CHLRE_07g345400v5 (Cilia- and flagella-associated protein 70), Chlamydomonas reinhardtii

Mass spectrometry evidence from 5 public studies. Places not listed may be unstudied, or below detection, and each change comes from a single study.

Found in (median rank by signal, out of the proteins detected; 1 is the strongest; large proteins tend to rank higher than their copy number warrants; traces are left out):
• cultured cells; rank 3700 of 7100 (3 studies, 1100 to 4200)

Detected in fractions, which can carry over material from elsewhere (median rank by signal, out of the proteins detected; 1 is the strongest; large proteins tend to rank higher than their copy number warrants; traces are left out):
• cultured cells, cilia; rank 66 of 820 (1 study)
• cilia; rank 97 of 1100 (1 study)